Rattus norvegicus Mitogen-activated protein kinase 3 (Mapk3)

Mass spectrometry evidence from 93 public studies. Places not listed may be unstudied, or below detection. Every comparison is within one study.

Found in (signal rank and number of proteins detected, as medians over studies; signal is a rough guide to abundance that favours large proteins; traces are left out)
- trigeminal ganglion	rank 85 of 4800 (1 study)
- Sertoli cells	rank 190 of 4400 (1 study)
- PC12 cells	rank 190 of 3600 (3 studies, 170 to 360)
- spinal cord	rank 420 of 5500 (4 studies, 170 to 920)
- cultured neuronal cells	rank 460 of 6300 (1 study)
- cerebellar white matter	rank 400 of 4900 (1 study)
- INS-1E cells	rank 500 of 6300 (2 studies, 300 to 700)
- C6 cells	rank 260 of 1300 (1 study)
- lung	rank 500 of 5100 (3 studies, 420 to 560)
- oligodendrocyte precursor cells	rank 430 of 3400 (1 study)
- cerebellum molecular layer	rank 600 of 5100 (1 study)
- testis	rank 480 of 3000 (4 studies, 400 to 550)
- medial amygdala	rank 630 of 4500 (1 study)
- ovary	rank 480 of 2400 (1 study)
- cochlea	rank 460 of 2000 (1 study)
- brain	rank 600 of 3200 (9 studies, middle half 510 to 810)
- spermatocytes	rank 750 of 4300 (1 study)
- INS-1 cells	rank 810 of 5000 (1 study)
- colon	rank 540 of 1800 (1 study)
- frontal cortex	rank 990 of 5800 (2 studies, 480 to 1500)
- INS-1 832/13 cells	rank 760 of 3200 (1 study)
- hippocampus	rank 880 of 4200 (10 studies, middle half 790 to 1200)
- glomerulus	rank 1100 of 6200 (1 study)
- astrocytes	rank 750 of 2200 (2 studies, 540 to 950)
- spermatids	rank 1000 of 4200 (1 study)
- spinal dorsal horn	rank 670 of 1700 (1 study)
- NR8383 cells	rank 1300 of 6000 (1 study)
- cortical neurons	rank 970 of 3300 (2 studies, 930 to 1000)
- neocortex	rank 960 of 3300 (1 study)
- nucleus accumbens	rank 1300 of 5900 (2 studies, 800 to 1900)
- spleen	rank 920 of 2600 (1 study)
- cardiac fibroblasts	rank 960 of 2800 (1 study)
- heart	rank 1200 of 4200 (9 studies, middle half 990 to 1400)
- submandibular gland	rank 1300 of 4700 (1 study)
- cerebral cortex	rank 1200 of 3900 (1 study)
- right atrium	rank 1500 of 5700 (1 study)
- kidney tubules	rank 1500 of 5900 (1 study)
- left atrium	rank 1500 of 5600 (1 study)
- kidney	rank 1300 of 4000 (6 studies, 1000 to 1600)
- bone marrow mesenchymal stromal cells	rank 1800 of 7300 (1 study)
- right ventricle	rank 1600 of 5300 (1 study)
- heart ventricle	rank 1000 of 2100 (1 study)
- left ventricle	rank 1600 of 5400 (1 study)
- heart primordium	rank 1900 of 7200 (1 study)
- cardiomyocytes	rank 1300 of 3000 (3 studies, 830 to 3300)
- skeletal muscle	rank 1200 of 2600 (2 studies, 1100 to 1300)
- heart left ventricle	rank 1400 of 3300 (4 studies, 1100 to 1900)
- primitive heart tube	rank 2200 of 7100 (1 study)
- urine	rank 1200 of 1900 (1 study)
- lateral septum	rank 1800 of 3800 (1 study)
- visual cortex	rank 1300 of 1900 (1 study)
- medial prefrontal cortex	rank 2100 of 4500 (1 study)
- RCS cells	rank 1800 of 3400 (1 study)
- prostate	rank 2100 of 3900 (1 study)
- cardiomyocyte-neuron co-culture	rank 1700 of 2500 (1 study)
- liver	rank 2100 of 3500 (10 studies, middle half 1500 to 2400)
- thymus	rank 2400 of 3800 (1 study)
- neurointermediate lobe of pituitary	rank 3400 of 7400 (2 studies, 3200 to 3600)
- R28 cells	rank 2700 of 4200 (1 study)

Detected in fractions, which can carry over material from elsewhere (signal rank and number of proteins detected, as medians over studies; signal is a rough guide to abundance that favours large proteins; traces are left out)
- INS-1E cells, cytoplasm	rank 340 of 6800 (1 study)
- PC12 cells, culture medium	rank 320 of 1900 (1 study)
- cultured neurons, membranes	rank 690 of 2300 (1 study)
- L6 myoblasts, membranes	rank 1400 of 6200 (1 study)
- frontal cortex, synaptosomes	rank 1800 of 6700 (1 study)

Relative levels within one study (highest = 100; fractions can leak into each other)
- testis 100, lung 91, brain 84, kidney 32, down to liver 12
- testis 100, lung 76, kidney 33, skeletal muscle 26
- fractions of INS-1E cells: cytoplasm 100, whole 37, nucleus 3, membranes 2

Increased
- 6 days of differentiation vs undifferentiated [primary oligodendrocyte precursor cells from neonatal rat cortex, differentiated in culture]: 1.9x (n=2)

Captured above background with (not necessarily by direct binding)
- AKAP2 immunoprecipitation vs control IgG [anti-AKAP2 immunoprecipitations from primary rat cardiac fibroblasts]: quantified only in AKAP2 IP (n=3)

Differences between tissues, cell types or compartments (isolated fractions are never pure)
- synaptic vesicle fraction vs synaptosome fraction [Rattus norvegicus brain]: 33x lower (n=3)
- brain vs liver [Rattus norvegicus]: 6.7x higher (n=3)
- cytoplasm vs total lysate [Rattus norvegicus INS-1E cells]: 2.1x higher (n=3)
- membrane fraction vs total lysate [Rattus norvegicus INS-1E cells]: 21x lower (n=3)
- nucleus vs total lysate [Rattus norvegicus INS-1E cells]: 12x lower (n=3)
- kidney vs lung [Rattus norvegicus]: 2.6x lower (n=8, technical repeats)
- kidney vs liver [Rattus norvegicus]: 1.8x higher (n=3)
- liver vs brain [Rattus norvegicus]: 7.2x lower (n=8, technical repeats)
- lung vs kidney [Rattus norvegicus]: 2.2x higher (n=4)
- testis vs liver, both fresh frozen [Rattus norvegicus]: 7.7x higher (n=4)
- testis vs kidney [Rattus norvegicus]: 3.1x higher (n=4)
- testis vs liver [Rattus norvegicus]: 4.2x higher (n=3)

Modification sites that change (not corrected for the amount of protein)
- T203 and/or Y205 phosphorylation (P21708): hyperosmotic stress vs untreated [differentiated rat L6 myotubes]: 3.7x higher (n=3)